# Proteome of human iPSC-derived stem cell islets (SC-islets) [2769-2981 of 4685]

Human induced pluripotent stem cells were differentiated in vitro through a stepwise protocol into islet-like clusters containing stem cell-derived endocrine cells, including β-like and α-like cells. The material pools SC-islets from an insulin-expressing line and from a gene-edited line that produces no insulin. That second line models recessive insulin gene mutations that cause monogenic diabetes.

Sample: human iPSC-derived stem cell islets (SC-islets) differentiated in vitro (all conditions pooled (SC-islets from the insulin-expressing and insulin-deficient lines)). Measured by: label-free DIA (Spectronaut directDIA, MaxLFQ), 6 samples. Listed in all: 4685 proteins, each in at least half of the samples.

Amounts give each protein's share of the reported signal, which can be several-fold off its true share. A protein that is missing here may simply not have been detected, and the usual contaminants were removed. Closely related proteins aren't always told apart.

Gene name,Protein,Abundance (ppm)
GGA3,ADP-ribosylation factor-binding protein GGA3,27
HID1,Protein HID1,27
MRPL55,Large ribosomal subunit protein mL55,27
NT5DC2,5'-nucleotidase domain-containing protein 2,27
NNT,"NAD(P) transhydrogenase, mitochondrial",27
FLII,Protein flightless-1 homolog,27
CSNK2A2,Casein kinase II subunit alpha',27
UBE2O,(E3-independent) E2 ubiquitin-conjugating enzyme,27
GPKOW,G-patch domain and KOW motifs-containing protein,27
UBR5,E3 ubiquitin-protein ligase UBR5,26
DNAJC3,DnaJ homolog subfamily C member 3,26
NEMF,Ribosome quality control complex subunit NEMF,26
MRPL19,Large ribosomal subunit protein bL19m,26
CELF3,CUGBP Elav-like family member 3,26
PLRG1,Pleiotropic regulator 1,26
MED9,Mediator of RNA polymerase II transcription subunit 9,26
ATRX,Transcriptional regulator ATRX,26
MOV10,Helicase MOV-10,26
DIS3,Exosome complex exonuclease RRP44,26
S100P,Protein S100-P,26
NAT14,Probable N-acetyltransferase 14,26
IDH3B,"Isocitrate dehydrogenase [NAD] subunit beta, mitochondrial",26
PTBP3,Polypyrimidine tract-binding protein 3,26
FAM114A1,Protein NOXP20,26
SMC2,Structural maintenance of chromosomes protein 2,26
SLC7A2,Cationic amino acid transporter 2,26
PBRM1,Protein polybromo-1,26
MIA3,Transport and Golgi organization protein 1 homolog,26
GRWD1,Glutamate-rich WD repeat-containing protein 1,26
RNF2,E3 ubiquitin-protein ligase RING2,26
PTPN23,Tyrosine-protein phosphatase non-receptor type 23,26
PDP1,"[Pyruvate dehydrogenase [acetyl-transferring]]-phosphatase 1, mitochondrial",26
CDK12,Cyclin-dependent kinase 12,26
NHLRC2,NHL repeat-containing protein 2,26
CARMIL1,F-actin-uncapping protein LRRC16A,26
RFK,Riboflavin kinase,26
GGPS1,Geranylgeranyl pyrophosphate synthase,26
CROCC,Rootletin,26
TSG101,Tumor susceptibility gene 101 protein,26
MYO18A,Unconventional myosin-XVIIIa,26
DCP1A,mRNA-decapping enzyme 1A,26
ECHDC3,"Enoyl-CoA hydratase domain-containing protein 3, mitochondrial",26
COL21A1,Collagen alpha-1(XXI) chain,26
RWDD1,RWD domain-containing protein 1,26
APPL1,DCC-interacting protein 13-alpha,26
STRN4,Striatin-4,26
TRAPPC6A,Trafficking protein particle complex subunit 6A,26
LENG1,Leukocyte receptor cluster member 1,26
LSM14B,Protein LSM14 homolog B,26
RFC2,Replication factor C subunit 2,26
MTCH1,Mitochondrial carrier homolog 1,26
CERS2,Ceramide synthase 2,26
AUH,"Methylglutaconyl-CoA hydratase, mitochondrial",26
NDUFA6,NADH dehydrogenase [ubiquinone] 1 alpha subcomplex subunit 6,26
SBDS,Ribosome maturation protein SBDS,26
GPC1,Glypican-1,26
NOVA1,RNA-binding protein Nova-1,26
TAGLN,Transgelin,26
MAPK14,Mitogen-activated protein kinase 14,26
WDR33,pre-mRNA 3' end processing protein WDR33,26
NMRAL1,NmrA-like family domain-containing protein 1,26
WDR55,WD repeat-containing protein 55,26
ZMPSTE24,CAAX prenyl protease 1 homolog,26
EPN1,Epsin-1,26
RMDN1,Regulator of microtubule dynamics protein 1,26
HIP1R,Huntingtin-interacting protein 1-related protein,26
NDUFB9,NADH dehydrogenase [ubiquinone] 1 beta subcomplex subunit 9,26
HSD17B11,Estradiol 17-beta-dehydrogenase 11,26
DCXR,L-xylulose reductase,26
ACSL3,Fatty acid CoA ligase Acsl3,26
PCM1,"Isoform of Q15154, PCM1_C domain-containing protein",26
DAPK3,Death-associated protein kinase 3,26
CTR9,RNA polymerase-associated protein CTR9 homolog,26
TAF7,Transcription initiation factor TFIID subunit 7,26
ALAD,Delta-aminolevulinic acid dehydratase,25
UBE3A,Ubiquitin-protein ligase E3A,25
SLC25A10,Mitochondrial dicarboxylate carrier,25
DHX40,Probable ATP-dependent RNA helicase DHX40,25
MIER1,Mesoderm induction early response protein 1,25
RBM22,Pre-mRNA-splicing factor RBM22,25
GATB,"Glutamyl-tRNA(Gln) amidotransferase subunit B, mitochondrial",25
TNPO3,Transportin-3,25
COL3A1,Collagen alpha-1(III) chain,25
SYMPK,Symplekin,25
ACSF3,"Malonate--CoA ligase ACSF3, mitochondrial",25
INSM1,Insulinoma-associated protein 1,25
ATP2B4,Plasma membrane calcium-transporting ATPase 4,25
UBR4,E3 ubiquitin-protein ligase UBR4,25
KNOP1,Lysine-rich nucleolar protein 1,25
Mgu,Uroporphyrinogen-III synthase,25
FLOT2,Flotillin-2,25
TPD52L1,Tumor protein D53,25
NAPG,Gamma-soluble NSF attachment protein,25
ARHGEF16,Rho guanine nucleotide exchange factor 16,25
C12orf57,Protein C10,25
MNT,Max-binding protein MNT,25
MLLT3,Protein AF-9,25
C19orf25,UPF0449 protein C19orf25,25
NECTIN3,Nectin-3,25
DCAKD,Dephospho-CoA kinase domain-containing protein,25
TRAPPC4,Trafficking protein particle complex subunit 4,25
DLK1,Protein delta homolog 1,25
DHCR7,7-dehydrocholesterol reductase,25
ANKHD1,Ankyrin repeat and KH domain-containing protein 1,25
SIN3A,Paired amphipathic helix protein Sin3a,25
SALL4,Sal-like protein 4,25
EIPR1,EARP and GARP complex-interacting protein 1,25
TDRKH,Tudor and KH domain-containing protein,25
TACC2,Transforming acidic coiled-coil-containing protein 2,25
FAF1,FAS-associated factor 1,25
CRTAP,Cartilage-associated protein,25
GCFC2,Intron Large complex component GCFC2,25
FDFT1,Squalene synthase,25
RAB11FIP1,Rab11 family-interacting protein 1,25
PREB,Guanine nucleotide-exchange factor SEC12,25
ASAP1,"Arf-GAP with SH3 domain, ANK repeat and PH domain-containing protein 1",25
PTK2,Focal adhesion kinase 1,25
MTA2,Metastasis-associated protein MTA2,25
NOL10,Nucleolar protein 10,25
NAF1,H/ACA ribonucleoprotein complex non-core subunit NAF1,25
AMOT,Angiomotin,25
NUMB,Protein numb homolog,25
SEC62,Translocation protein SEC62,25
EXOSC5,Exosome complex component RRP46,25
NMT1,Glycylpeptide N-tetradecanoyltransferase 1,24
BCL7C,B-cell CLL/lymphoma 7 protein family member C,24
LRP1,Prolow-density lipoprotein receptor-related protein 1,24
BTBD17,BTB/POZ domain-containing protein 17,24
TMEM167A,Protein kish-A,24
TWF2,Twinfilin-2,24
SELENOW,Selenoprotein W,24
COQ7,"NADPH-dependent 3-demethoxyubiquinone 3-hydroxylase, mitochondrial",24
CRYZ,Quinone oxidoreductase,24
DDX50,ATP-dependent RNA helicase DDX50,24
TACC1,Transforming acidic coiled-coil-containing protein 1,24
HAT1,Histone acetyltransferase type B catalytic subunit,24
USP9X,Ubiquitin carboxyl-terminal hydrolase 9X,24
FBLN1,Fibulin-1,24
AP2A1,AP-2 complex subunit alpha-1,24
MGST1,Microsomal glutathione S-transferase 1,24
OARD1,ADP-ribose glycohydrolase OARD1,24
FOXK1,Forkhead box protein K1,24
PPP6R1,Serine/threonine-protein phosphatase 6 regulatory subunit 1,24
PHRF1,PHD and RING finger domain-containing protein 1,24
ARFGAP3,ADP-ribosylation factor GTPase-activating protein 3,24
JMJD6,Bifunctional arginine demethylase and lysyl-hydroxylase JMJD6,24
BDH1,"D-beta-hydroxybutyrate dehydrogenase, mitochondrial",24
UBE2C,Ubiquitin-conjugating enzyme E2 C,24
DHRS4,Dehydrogenase/reductase SDR family member 4,24
TRIP6,Thyroid receptor-interacting protein 6,24
EXOSC2,Exosome complex component RRP4,24
FAM107B,Protein FAM107B,24
ACBD6,Acyl-CoA-binding domain-containing protein 6,24
MFN2,Mitofusin-2,24
COPS7A,COP9 signalosome complex subunit 7a,24
CKS2,Cyclin-dependent kinases regulatory subunit 2,24
PLCG1,"1-phosphatidylinositol 4,5-bisphosphate phosphodiesterase gamma-1",24
TMCC3,Transmembrane and coiled-coil domain protein 3,24
NUP42,Nucleoporin NUP42,24
RAD21,Double-strand-break repair protein rad21 homolog,24
MPP2,MAGUK p55 subfamily member 2,24
ARFIP2,Arfaptin-2,24
GTF3C5,General transcription factor 3C polypeptide 5,24
LPCAT1,Lysophosphatidylcholine acyltransferase 1,24
GHITM,Growth hormone-inducible transmembrane protein,24
PDZK1,Na(+)/H(+) exchange regulatory cofactor NHE-RF3,24
POLR2C,DNA-directed RNA polymerase II subunit RPB3,24
ST3GAL6,"Type 2 lactosamine alpha-2,3-sialyltransferase",24
RING1,E3 ubiquitin-protein ligase RING1,24
DCTN4,Dynactin subunit 4,24
PTBP2,Polypyrimidine tract-binding protein 2,24
PROX1,Prospero homeobox protein 1,24
ENDOD1,Endonuclease domain-containing 1 protein,24
MRPL48,Large ribosomal subunit protein mL48,24
KIF3B,Kinesin-like protein KIF3B,24
GDF15,Growth/differentiation factor 15,24
UNC45A,Protein unc-45 homolog A,24
MTA1,Metastasis-associated protein MTA1,23
WNK1,Serine/threonine-protein kinase WNK1,23
UCK2,Uridine-cytidine kinase 2,23
TOR1A,Torsin-1A,23
EXOC2,Exocyst complex component 2,23
IDS,Iduronate 2-sulfatase,23
UNK,RING finger protein unkempt homolog,23
POLR2H,"DNA-directed RNA polymerases I, II, and III subunit RPABC3",23
PICALM,Phosphatidylinositol-binding clathrin assembly protein,23
CCDC43,Coiled-coil domain-containing protein 43,23
TMCO1,Calcium load-activated calcium channel,23
ASCC3,Activating signal cointegrator 1 complex subunit 3,23
WDR5,WD repeat-containing protein 5,23
ZC3H4,Zinc finger CCCH domain-containing protein 4,23
TIMM50,Mitochondrial import inner membrane translocase subunit TIM50,23
EPHB2,Ephrin type-B receptor 2,23
DNAJC10,DnaJ homolog subfamily C member 10,23
RNF25,E3 ubiquitin-protein ligase RNF25,23
SMAP2,Stromal membrane-associated protein 2,23
DNMT1,DNA (cytosine-5)-methyltransferase 1,23
HSDL2,Hydroxysteroid dehydrogenase-like protein 2,23
CFAP36,Cilia- and flagella-associated protein 36,23
BORCS5,BLOC-1-related complex subunit 5,23
NUP214,Nuclear pore complex protein Nup214,23
PWP2,Periodic tryptophan protein 2 homolog,23
TAF9B,Transcription initiation factor TFIID subunit 9B,23
IPO11,Importin-11,23
CRADD,Death domain-containing protein CRADD,23
CSTF3,Cleavage stimulation factor subunit 3,23
ADD3,Gamma-adducin,23
PCCB,"Propionyl-CoA carboxylase beta chain, mitochondrial",23
THOC3,THO complex subunit 3,23
SIGMAR1,Sigma non-opioid intracellular receptor 1,23
EBP,"3-beta-hydroxysteroid-Delta(8),Delta(7)-isomerase",23
NSMCE1,Non-structural maintenance of chromosomes element 1 homolog,23
PRPF38B,Pre-mRNA-splicing factor 38B,23